Title: Mus musculus Gstm4 (Glutathione S-transferase Mu 4)

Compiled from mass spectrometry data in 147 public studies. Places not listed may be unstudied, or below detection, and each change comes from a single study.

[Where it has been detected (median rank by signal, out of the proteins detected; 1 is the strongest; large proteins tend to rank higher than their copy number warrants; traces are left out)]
- striatum  no. 770 of 7800 (3 studies, 390 to 4900)
- midbrain  no. 710 of 5100 (1 study)
- pancreas  no. 1200 of 4000 (2 studies, 69 to 2200)
- aorta  no. 1300 of 4800 (1 study)
- testis  no. 1700 of 7800 (4 studies, 340 to 1800)
- rectus femoris muscle  no. 1000 of 2700 (1 study)
- tibialis anterior muscle  no. 1100 of 2800 (1 study)
- nucleus pulposus  no. 1400 of 4300 (1 study)
- quadriceps muscle  no. 1500 of 4200 (2 studies, 450 to 2500)
- liver  no. 1700 of 5100 (55 studies, middle half 1200 to 1900)
- hepatocytes  no. 1900 of 5400 (4 studies, 920 to 3500)
- gastrocnemius muscle  no. 1600 of 3800 (4 studies, 1400 to 2200)
- skeletal muscle  no. 1600 of 3800 (7 studies, 780 to 4000)
- cerebrospinal fluid  no. 1100 of 1800 (1 study)
- heart left ventricle  no. 1900 of 5000 (1 study)
- primary hepatocytes  no. 1900 of 4900 (2 studies, 650 to 3200)
- visceral adipose tissue  no. 2600 of 8700 (1 study)
- cortex  no. 2500 of 6700 (1 study)
- epididymal white adipose tissue  no. 2600 of 6700 (2 studies, 2200 to 2900)
- kidney glomerulus  no. 3000 of 8800 (1 study)
- lens fiber cells  no. 1600 of 2400 (1 study)
- soleus muscle  no. 2100 of 4200 (3 studies, 1700 to 2500)
- left ventricle  no. 2300 of 4800 (3 studies, 1900 to 3300)
- saliva  no. 1700 of 2700 (1 study)
- heart  no. 2500 of 5100 (8 studies, middle half 2200 to 2900)
- microglia  no. 3200 of 8000 (2 studies, 2200 to 4300)
- blood myeloid cells  no. 2800 of 6000 (1 study)
- lung  no. 3000 of 7000 (7 studies, 1600 to 4500)
- brown adipose tissue  no. 2500 of 4700 (6 studies, 630 to 4000)
- adipose tissue  no. 3100 of 6500 (1 study)
- kidney  no. 3200 of 6600 (5 studies, 2600 to 6000)
- subcutaneous adipose tissue  no. 3700 of 8700 (1 study)
- right ventricle  no. 2800 of 4800 (2 studies, 2500 to 3000)
- sciatic nerve  no. 3400 of 6700 (2 studies, 2700 to 4000)
- hypothalamus  no. 3500 of 7100 (3 studies, 3300 to 4500)
- NSC-34 cells  no. 3300 of 6300 (1 study)
- cortical astrocytes  no. 3400 of 6500 (1 study)
- lung fibroblasts  no. 3700 of 7100 (1 study)
- hippocampus  no. 3300 of 5500 (5 studies, 2500 to 3500)
- BV-2 cells  no. 4200 of 8100 (1 study)
- colon  no. 4600 of 9400 (2 studies, 4300 to 4900)
- thalamus  no. 4400 of 8800 (1 study)
- AML cells  no. 3600 of 5600 (1 study)
- forebrain  no. 4300 of 7600 (1 study)
- gonadal adipose tissue  no. 3900 of 6400 (1 study)
- astrocytes  no. 4000 of 6200 (1 study)
- brain  no. 4800 of 9200 (2 studies, 3200 to 6500)
- thoracic aorta  no. 4500 of 7900 (1 study)
- intestine  no. 4400 of 7600 (3 studies, 1600 to 4700)
- ovary  no. 4200 of 6900 (2 studies, 3800 to 4600)
- large intestine  no. 4300 of 7300 (1 study)
- small intestine  no. 4300 of 6900 (1 study)
- embryonic fibroblasts  no. 5100 of 9000 (1 study)
- gonadal white adipocytes  no. 4700 of 7600 (1 study)
- MIN6 cells  no. 5000 of 8300 (1 study)
- peritoneal macrophages  no. 4600 of 6800 (1 study)
- bone marrow  no. 5100 of 7600 (2 studies, 4200 to 6000)
- spinal cord macrophages  no. 5800 of 8400 (1 study)

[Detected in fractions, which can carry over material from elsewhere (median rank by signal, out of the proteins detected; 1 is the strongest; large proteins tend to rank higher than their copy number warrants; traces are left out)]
- striatum, synaptosomes  no. 610 of 7800 (1 study)
- mesothelial cells, cytosol  no. 600 of 4200 (1 study)
- gastrocnemius muscle, soluble fraction  no. 900 of 4300 (1 study)
- liver, cytoplasm  no. 1400 of 6600 (1 study)

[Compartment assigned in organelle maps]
- cytoplasm  liver

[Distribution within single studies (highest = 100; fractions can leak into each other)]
- BV-2 cells 100, cultured microglia 13, microglia 11
- liver 100, kidney 25, brain 22
- skeletal muscle 100, liver 87, heart 61, gonadal adipose tissue 27, down to kidney 14
- dorsal spinal cord 100, paw skin 80, sciatic nerve 46, dorsal root ganglion 24

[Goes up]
- oxaliplatin (50 uM, 48 h) vs vehicle [cultured dorsal root ganglion explants of adult wild-type mice]: 1.5× (n=4)
- Alpk3 W1538X mutant (control AAV9) vs wild type [hearts of adult C57BL/6J mice]: 1.6× (n=5)
- Rbm20 P635L knock-in vs wild type [NP-40 soluble fraction of left ventricles of 14-17 week old mice]: 1.6× (n=6)
- Rbm20 R636Q knock-in vs wild type [NP-40 soluble fraction of left ventricles of 14-17 week old mice]: 1.4× (n=6)
- CMTR1 conditional knockout (Emx1-Cre) vs wild type [hippocampus of 10-week-old male mice]: 1.3× (n=4)
- Slc6a6 (TauT) knockout vs wild type [Lin-negative leukemia stem cells sorted from spleens of leukemic mice]: 2.1× (n=5)
- hepatocyte-specific HyD-LIR-Venus expression (Alb-Cre) vs HyD-LIR flox/flox control without Cre [livers of 5-week-old HyD-LIR flox/flox mice]: 4.3×
- 4 weeks vs 1 week of age [liver of C57BL/6J mice]: 2.1× (n=10)
- hepatocyte-specific Atg7 knockout vs control [cytoplasmic fraction of livers from 3-month-old C57BL/6 mice]: 10×
- hepatocyte Atg7 knockout with p62 S351A vs control [cytoplasmic fraction of livers from 3-month-old C57BL/6 mice]: 5.3×
- hepatocyte Atg7 knockout with p62 T352A vs control [cytoplasmic fraction of livers from 3-month-old C57BL/6 mice]: 1.8×
- HCC recurrence vs no recurrence [distant normal liver tissue of mice with hepatocellular carcinoma]: 2.4× (n=7)
- with gut microbiota vs germ-free, both fed high oleic safflower oil diet [liver of mice]: 1.5× (n=5)
- 32 °C vs 37 °C, both in 350 mOsm/l medium [quiescent primary lung fibroblasts from mice, grown to confluence in culture]: 1.4× (n=2)
- tirapazamine-resistant subline (kept in 5 µM tirapazamine) vs parental line [mouse MH22a hepatoma cells]: 1.5× (n=3)

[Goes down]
- activated vs naive [primary B cells from mouse lymph nodes]: quantified only in Naive (n=3)
- LPS and IL-4 (24 h) vs naive [CD19+ B cells sorted from lymph nodes of adult C57BL/6 mice]: 2.9× (n=3)
- anti-CD40 + IL-4 (40 h) vs naive [B cells purified from lymph nodes of adult C57BL/6 mice]: quantified only in naive (n=3)
- anti-IgM (40 h) vs naive [B cells purified from lymph nodes of adult C57BL/6 mice]: quantified only in naive (n=3)
- anti-IgM + anti-CD40 (40 h) vs naive [B cells purified from lymph nodes of adult C57BL/6 mice]: quantified only in naive (n=3)
- GATA-2 -77 enhancer mutant vs wild type [FACS-sorted blood progenitor cells from mice]: 2.2× (n=3)
- Compound 27 Elovl1 inhibitor (5 days) vs vehicle [cytoplasmic fraction of bone marrow cells from INR leukemic mice co-cultured with bone marrow endothelial cells]: 2× (n=3)
- Hpb infection (day 14) vs naive, in mast cell ST2 cKO mice [duodenum of adult MCPT5Cre x ST2f/f mast cell ST2 conditional knockout mice]: 1.9× (n=4)
- wild-type Citrobacter rodentium infection vs uninfected [intestinal epithelial cells isolated from the colon of mice]: 2× (n=2)
- Apc/Smad4 intestinal cancer cachexia vs wild-type littermates, males [liver of C57BL/6N-background mice]: 1.4× (n=2)
- p62 S351A knock-in vs p62 wild type, both with hepatocyte Atg7 knockout [cytoplasmic fraction of livers from 3-month-old C57BL/6 mice]: 2×
- p62 T352A knock-in vs p62 wild type, both with hepatocyte Atg7 knockout [cytoplasmic fraction of livers from 3-month-old C57BL/6 mice]: 5.8×
- high-fat diet, L-NAME and chronic hypoxia vs standard chow diet [right ventricle of adult mice]: 1.7× (n=4)

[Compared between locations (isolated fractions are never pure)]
- dorsal spinal cord vs dorsal root ganglia [Mus musculus]: 4.2× higher (n=6)
- kidney vs liver, ZT4 [Mus musculus nuclear extract]: 2.4× lower (n=3)
- kidney vs liver, ZT10 [Mus musculus nuclear extract]: 5.7× lower (n=3)
- liver vs brain [Mus musculus]: 4.5× higher (n=2)
- lung vs liver, ZT10 [Mus musculus nuclear extract]: 8.3× lower (n=3)